Polar metabolites in PTEN/TP53/NF1-knockout versus wild-type human brain organoids at one month

Human iPSCs were edited to lack PTEN, TP53 and NF1, a mutation set typical of mesenchymal-like glioblastoma. NF1 encodes neurofibromin, a GTPase-activating protein that restrains RAS signalling. Organoids from these cells and from unedited cells were grown for one month and their whole-organoid polar metabolites were measured by HILIC LC-MS in positive mode. The mutant organoids were also treated with CHIR99021 and PD0325901 during their first five days.

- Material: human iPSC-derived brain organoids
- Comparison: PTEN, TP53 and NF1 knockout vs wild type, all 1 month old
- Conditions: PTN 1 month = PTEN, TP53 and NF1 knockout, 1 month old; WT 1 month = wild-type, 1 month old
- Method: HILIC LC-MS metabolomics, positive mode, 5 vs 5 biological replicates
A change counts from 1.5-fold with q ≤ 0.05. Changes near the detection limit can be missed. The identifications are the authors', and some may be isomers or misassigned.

Of 39 compounds compared, 1 was higher and none lower in “PTN 1 month” than in “WT 1 month”.

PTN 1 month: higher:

| metabolite | fold | same direction in | q |
| --- | --- | --- | --- |
| CDP-choline | 2.4x | 5/5 | 0.006 |

CDP-choline, a precursor of phosphatidylcholine, is the clearest difference at this early stage. The other mutant organoid lines show a larger rise.